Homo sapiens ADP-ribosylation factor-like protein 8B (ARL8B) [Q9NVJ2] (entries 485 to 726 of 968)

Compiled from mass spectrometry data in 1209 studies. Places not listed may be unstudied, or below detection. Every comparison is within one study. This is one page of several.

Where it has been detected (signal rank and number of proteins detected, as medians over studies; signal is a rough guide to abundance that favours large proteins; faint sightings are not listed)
pancreatic stroma: no. 1100 of 2000 (1 study)
OE33 cells: no. 1600 of 4600 (2 studies, 490 to 2800)
hepatocytes: no. 1600 of 4100 (5 studies, 1100 to 2100)
placenta barrier model: no. 2000 of 7000 (1 study)
Capan-2 cells: no. 1500 of 3600 (2 studies, 1300 to 1600)
RKO cells: no. 1500 of 3900 (6 studies, 850 to 2000)
ACH-3P cells: no. 1200 of 2600 (1 study)
myocardium: no. 1300 of 2800 (1 study)
pancreatic duct-like organoids: no. 1800 of 5200 (2 studies, 1600 to 1900)
BT40 cells: no. 1700 of 4600 (1 study)
intestinal organoid monolayers (Homo sapiens with microbial community): no. 2000 of 6300 (1 study)
EGI-1 cells: no. 1900 of 5800 (1 study)
HSMM-C3 cells: no. 1600 of 4100 (1 study)
Ramos cells: no. 1700 of 4500 (5 studies, 980 to 2700)
HPNE cells: no. 1700 of 4900 (1 study)
UM-UC-3 cells: no. 1800 of 5200 (1 study)
CD8+ T cell clones: no. 1300 of 2800 (1 study)
Caki-2 cells: no. 1400 of 3300 (1 study)
colorectal cancer organoids: no. 1700 of 4600 (4 studies, 700 to 2300)
amniotic fluid cells: no. 1300 of 2700 (1 study)
A673 cells: no. 1900 of 5900 (2 studies, 1200 to 2700)
astrocytes: no. 1600 of 4000 (3 studies, 620 to 1600)
DLD-1 cells: no. 1700 of 4600 (7 studies, 620 to 2300)
OVCAR-3 cells: no. 2400 of 8700 (2 studies, 1400 to 3300)
choroid plexus organoids: no. 2000 of 6300 (1 study)
meibomian gland carcinoma cells: no. 1600 of 3800 (1 study)
UPMM3 cells: no. 1400 of 3200 (1 study)
retina: no. 1200 of 2100 (1 study)
CD34+ hematopoietic stem/progenitor cells: no. 2100 of 7000 (1 study)
peripheral blood mononuclear cells: no. 1900 of 5500 (4 studies, 560 to 2800)
hepatic progenitor cells: no. 1500 of 3400 (1 study)
H1299 cells: no. 2200 of 7500 (2 studies, 1400 to 3100)
MIA PaCa-2 cells: no. 2000 of 6100 (9 studies, middle half 1200 to 2200)
SCaBER cells: no. 1900 of 5400 (1 study)
C-28/I2 cells: no. 1600 of 3800 (1 study)
coronary artery endothelial cells: no. 1600 of 3900 (4 studies, 870 to 3100)
colon organoids: no. 1900 of 5400 (2 studies, 1300 to 2500)
BT-549 cells: no. 2000 of 5900 (4 studies, 330 to 3800)
LUHMES cells: no. 1800 of 4700 (2 studies, 1700 to 1900)
ileum: no. 1600 of 3500 (1 study)
subcutaneous adipose tissue: no. 1600 of 3900 (3 studies, 710 to 2400)
left ventricle: no. 1900 of 5300 (4 studies, 980 to 2800)
HLE-B3 cells: no. 1800 of 4600 (1 study)
tonsil: no. 1200 of 2200 (1 study)
induced neurons: no. 2200 of 6700 (4 studies, 540 to 3900)
skeletal muscle myotubes: no. 1600 of 3400 (2 studies, 820 to 2300)
skeletal muscle: no. 1200 of 2100 (12 studies, middle half 960 to 1500)
HSC-6 cells: no. 1500 of 3200 (1 study)
urinary bladder: no. 1800 of 4600 (1 study)
medulla oblongata: no. 1400 of 2900 (1 study)
Caco-2 cells (Homo sapiens with Severe acute respiratory syndrome coronavirus 2): no. 1900 of 5200 (3 studies, 1600 to 2300)
SeAx cells: no. 1600 of 3500 (1 study)
jejunal mucosa: no. 2100 of 6400 (1 study)
pancreatic cancer cells: no. 2100 of 6300 (3 studies, 210 to 2600)
LP-1 cells: no. 2400 of 8100 (1 study)
synovial membrane: no. 2300 of 7000 (1 study)
BT12 cells: no. 1300 of 2400 (1 study)
N/TERT keratinocytes: no. 1900 of 4700 (1 study)
H4 neuroglioma cells: no. 1600 of 3500 (1 study)
mesenchymal stem cells: no. 1900 of 4800 (4 studies, 310 to 2900)
trigeminal ganglion: no. 1300 of 2300 (1 study)
iPSC-derived cortical neurons: no. 2000 of 5500 (2 studies, 1100 to 2900)
SK-MEL-28 cells: no. 2300 of 7000 (2 studies, 980 to 3600)
HBLAK cells: no. 1400 of 2400 (1 study)
786-O cells: no. 1300 of 2200 (1 study)
neuroblastoma cells: no. 1300 of 2300 (2 studies, 300 to 2400)
internal thoracic artery endothelial cells: no. 1500 of 3000 (1 study)
A1847 cells: no. 1800 of 4400 (1 study)
right atrium: no. 2000 of 5200 (1 study)
HD-MB03 cells: no. 1800 of 4300 (2 studies, 1700 to 2000)
epithelial cells: no. 1500 of 2900 (1 study)
skull bone marrow: no. 1800 of 4300 (1 study)
GSC456 glioblastoma stem cells: no. 2300 of 7000 (1 study)
RCC4 cells: no. 2200 of 6300 (1 study)
GAMG cells: no. 2400 of 7000 (2 studies, 1100 to 3600)
podocytes: no. 1500 of 2700 (2 studies, 1100 to 1800)
RPTEC/TERT1 cells: no. 1600 of 3300 (2 studies)
A431 cells: no. 2300 of 6200 (2 studies, 1200 to 3300)
KMS-34 cells: no. 2000 of 4700 (1 study)
RERF-LC-KJ cells: no. 1600 of 3300 (1 study)
dermal lymphatic endothelial cells: no. 2000 of 4600 (1 study)
tumor: no. 2300 of 6200 (1 study)
pancreatic tumor: no. 2500 of 7600 (3 studies, 950 to 4100)
nasal mucosa: no. 1800 of 4000 (1 study)
Hs 766T cells: no. 1300 of 2100 (1 study)
soleus muscle: no. 2000 of 4700 (2 studies, 1200 to 2800)
amnion: no. 1300 of 2100 (1 study)
HCT-15 cells: no. 2200 of 5900 (2 studies, 1700 to 2700)
KG-1a cells: no. 2200 of 6000 (1 study)
SW1463 cells: no. 2700 of 8600 (1 study)
MUTZ-3 cells: no. 1900 of 4200 (1 study)
pericytes: no. 2300 of 6500 (1 study)
stem cell-derived islets: no. 2000 of 4700 (1 study)
SH-SY5Y cells: no. 2500 of 7500 (10 studies, middle half 1600 to 3500)
2102Ep cells: no. 1600 of 3200 (1 study)
induced regulatory T cells: no. 1700 of 3500 (1 study)
neural stem cell spheroids: no. 1500 of 2600 (1 study)
activated CD4+ T cells: no. 1700 of 3400 (1 study)
MCF7 and T47D cells: no. 2500 of 7400 (1 study)
myoblasts (Homo sapiens with Zika virus): no. 1700 of 3300 (1 study)
HCT116 cells: no. 2200 of 5800 (27 studies, middle half 1900 to 3000)
carotid artery: no. 1400 of 2200 (1 study)
HBEC3-KT cells: no. 2000 of 4600 (1 study)
myoblasts: no. 1700 of 3400 (1 study)
neuroepithelial stem cells: no. 1700 of 3200 (1 study)
LS174T cells: no. 2000 of 4700 (2 studies, 2000 to 2100)
A549 cells (Homo sapiens with Severe acute respiratory syndrome coronavirus 2): no. 2100 of 5200 (2 studies, 750 to 3500)
MelJuSo cells: no. 2100 of 5000 (2 studies, 930 to 3300)
oocytes: no. 1300 of 1900 (1 study)
LNCaP-abl cells: no. 1300 of 1900 (1 study)
type 2 skeletal muscle fibers: no. 1300 of 1900 (1 study)
SW48 cells: no. 1700 of 3400 (1 study)
A2780 cells: no. 2600 of 7300 (3 studies, 1200 to 3100)
type 1 skeletal muscle fibers: no. 1300 of 1900 (1 study)
H1944 cells: no. 1600 of 2700 (1 study)
SUIT-2 cells: no. 1400 of 2100 (1 study)
NIH:OVCAR-3 cells: no. 2100 of 4900 (1 study)
cancer cell lines: no. 2500 of 6900 (2 studies, 2000 to 3100)
bone marrow stromal stem cells: no. 1900 of 3700 (1 study)
Patu-T cells: no. 1600 of 2800 (1 study)
NCI-H292 cells: no. 1400 of 2000 (1 study)
lymphoma cell lines: no. 2900 of 9100 (1 study)
cortical plate: no. 1600 of 2600 (1 study)
SUP-T1 cells: no. 1700 of 3100 (1 study)
SUM159PT cells: no. 2400 of 6000 (4 studies, 1700 to 4700)
OMM2.3 cells: no. 1800 of 3300 (1 study)
spleen: no. 1800 of 3200 (1 study)
LOUCY cells: no. 1900 of 3600 (1 study)
CCRF-CEM cells: no. 1900 of 3600 (1 study)
MOLT-4 cells: no. 2400 of 5600 (2 studies, 1900 to 2800)
PSN1 cells: no. 3000 of 8900 (1 study)
UPMM2 cells: no. 1800 of 3000 (1 study)
hESC-derived organoids: no. 2700 of 7200 (1 study)
adrenal medulla: no. 1600 of 2400 (1 study)
pancreatic stellate cells: no. 2100 of 4200 (1 study)
LNCaP AI cells: no. 2700 of 6700 (1 study)
honeycomb cyst airway: no. 1900 of 3500 (1 study)
451Lu cells: no. 2100 of 4000 (1 study)
epithelium overlying fibroblastic foci: no. 1700 of 2500 (1 study)
MDA-MB-415 cells: no. 2100 of 4000 (1 study)
brainstem organoids: no. 1800 of 3000 (1 study)
MOLT-16 cells: no. 2000 of 3400 (1 study)
dental plaque (microbial community with Homo sapiens): no. 1700 of 2500 (1 study)
bone marrow mesenchymal stem cells: no. 2200 of 4000 (3 studies, 510 to 4000)
kidney tubulointerstitium: no. 2800 of 6800 (1 study)
BeWo b30 cells: no. 2200 of 4000 (1 study)
RT-112 cells: no. 1800 of 2600 (1 study)
embryonic stem cells: no. 2800 of 6000 (6 studies, 2000 to 4400)
pericytes (Homo sapiens with Severe acute respiratory syndrome coronavirus 2): no. 2900 of 6500 (1 study)
Burkitt lymphoma tumor: no. 2500 of 4900 (1 study)
VL-17A cells: no. 2800 of 6100 (1 study)
ERα-CALUX cells: no. 2500 of 4700 (1 study)
osteoblasts: no. 3100 of 7100 (1 study)
pericytes (Homo sapiens with Human immunodeficiency virus 1 with Severe acute respiratory syndrome coronavirus 2): no. 2900 of 6500 (1 study)
CD3+ T cells: no. 2000 of 3100 (1 study)
MRC-5 cells: no. 2200 of 3500 (1 study)
HepAD38 cells: no. 2400 of 4400 (1 study)
SW1990 cells: no. 3100 of 7000 (1 study)
mammary xenograft tumor (Homo sapiens with Mus musculus): no. 3400 of 8100 (1 study)
KM12 cells: no. 3100 of 6700 (1 study)
iPSC-derived cardiomyocyte differentiation culture: no. 2500 of 4400 (1 study)
pancreatic neuroendocrine neoplasm: no. 3100 of 7000 (1 study)
JSQ-3 cells: no. 2200 of 3300 (1 study)
SQ20B cells: no. 2200 of 3200 (1 study)
gastric cancer cell lines: no. 3300 of 7500 (1 study)
P12-ICHIKAWA cells: no. 2200 of 3300 (1 study)
iPSC-derived neuronal cells: no. 3400 of 7600 (1 study)
paraganglioma: no. 2300 of 3500 (1 study)
MDA-MB-468 cells: no. 2800 of 5400 (4 studies, 1600 to 7200)
teratoma: no. 2300 of 3400 (1 study)
ChiPS4 cells: no. 2400 of 3900 (1 study)
glioblastoma tumor: no. 2200 of 3100 (1 study)
AGS cells: no. 2800 of 5300 (3 studies, 2100 to 2900)
K029A cells: no. 3200 of 6600 (1 study)
EBC-1 cells: no. 3300 of 7100 (1 study)
1BR3-hTERT cells: no. 3400 of 7400 (1 study)
bone marrow plasma cells: no. 2600 of 4400 (2 studies, 1900 to 3400)
WaGa cells (Homo sapiens with Merkel cell polyomavirus): no. 2600 of 4200 (1 study)
CD4+CCR6+ T cells: no. 2800 of 5000 (1 study)
endothelial cells: no. 2700 of 4300 (1 study)
hCMEC/D3 cells: no. 3000 of 5500 (2 studies, 2200 to 3800)
HaCaT cells (Homo sapiens with Human alphaherpesvirus 1): no. 3400 of 6600 (1 study)
HFFF2 cells: no. 3400 of 6700 (1 study)
MD55A3 cells: no. 3700 of 7700 (1 study)
SK-N-BE(2)-C cells: no. 2900 of 4700 (1 study)
TEX cells: no. 3500 of 6800 (1 study)
SKOV3-IP1 cells: no. 3400 of 6300 (1 study)
iPSC-derived astrocytes (Homo sapiens with JC polyomavirus): no. 3700 of 7600 (1 study)
naive T cells: no. 3200 of 5400 (1 study)
iPSC-derived cardioids: no. 2900 of 4600 (1 study)
BJ-5ta cells: no. 3500 of 6400 (1 study)
lung microvascular endothelial cells: no. 3000 of 4600 (1 study)
LM2 cells: no. 3700 of 7100 (1 study)
mesangial cells: no. 3700 of 6800 (1 study)
tumor pericytes: no. 3400 of 5600 (1 study)
HMC3 cells: no. 4000 of 8100 (2 studies, 2900 to 5200)
HFFF2 cells (Homo sapiens with Human betaherpesvirus 5): no. 3800 of 6800 (1 study)
NT2-D1 cells: no. 3300 of 5000 (1 study)
PNT1A cells: no. 3400 of 5300 (1 study)
memory T cells: no. 3400 of 5500 (1 study)
Hep3B2.1-7 cells: no. 4000 of 6600 (1 study)
KYSE-270 cells: no. 4500 of 8300 (1 study)
HCCLM3 cells: no. 3800 of 5800 (1 study)
ovarian clear cell carcinoma cells: no. 3900 of 6100 (1 study)
COR-L24 cells: no. 4700 of 8500 (1 study)
iPSC-derived neural cells: no. 4600 of 8300 (1 study)
embryoid bodies: no. 5000 of 9500 (1 study)
urothelial cells: no. 4500 of 7500 (1 study)
giant cell tumor of bone cells: no. 4300 of 7000 (1 study)
osteosarcoma cells: no. 4400 of 7100 (1 study)
urothelial cells (Homo sapiens with BK polyomavirus): no. 4500 of 7500 (1 study)
1321N1 cells: no. 5500 of 11000 (1 study)
LS180 cells: no. 5600 of 11000 (1 study)
SNU-423 cells: no. 4400 of 6600 (1 study)
SNU-C5 cells (Homo sapiens with Escherichia coli): no. 5300 of 9100 (1 study)
Ewing sarcoma cells: no. 4900 of 7300 (1 study)
SNU-C5 cells: no. 5100 of 8000 (1 study)
TT cells: no. 5300 of 8100 (1 study)
renal proximal tubular epithelial cells: no. 5100 of 7500 (1 study)
renal proximal tubular epithelial cells (Homo sapiens with BK polyomavirus): no. 5200 of 7500 (1 study)
SU.86.86 cells: no. 5500 of 7900 (1 study)

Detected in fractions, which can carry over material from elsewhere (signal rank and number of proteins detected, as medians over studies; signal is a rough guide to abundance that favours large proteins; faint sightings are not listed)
A549 cells, late endosomes (Homo sapiens with Influenza A virus): no. 7 of 7200 (1 study)
ARPE-19 cells, late endosomes: no. 18 of 2400 (1 study)
A549 cells, early endosomes (Homo sapiens with Influenza A virus): no. 45 of 7400 (1 study)
lung adenocarcinoma cell lines, membranes: no. 44 of 2200 (1 study)
NGP cells, plasma membrane: no. 89 of 5500 (1 study)
P493-6 cells, membranes: no. 70 of 2700 (1 study)
K562 cells, lysosomes: no. 84 of 3700 (1 study)
NB-EBC1 cells, plasma membrane: no. 99 of 5000 (1 study)
HEK293T cells, lysosomes: no. 75 of 2700 (1 study)
SK-N-AS cells, plasma membrane: no. 110 of 4400 (1 study)
SH-SY5Y cells, plasma membrane: no. 120 of 4600 (1 study)
ARPE-19 cells, early endosomes: no. 95 of 2600 (1 study)
IMR-5 cells, plasma membrane: no. 130 of 4500 (1 study)
NLF cells, plasma membrane: no. 160 of 4300 (1 study)
engineered vascular tissue, ECM-enriched extract (guanidine): no. 240 of 7800 (1 study)
brain white matter, myelin: no. 200 of 4600 (1 study)
NBL-S cells, plasma membrane: no. 200 of 4800 (1 study)
OMM2.5 cells, extracellular vesicles: no. 120 of 1600 (1 study)
engineered vascular tissue, soluble extract: no. 280 of 8100 (1 study)
HEK293F cells, microsomes: no. 210 of 3500 (1 study)
brain, extracellular matrix: no. 130 of 1200 (1 study)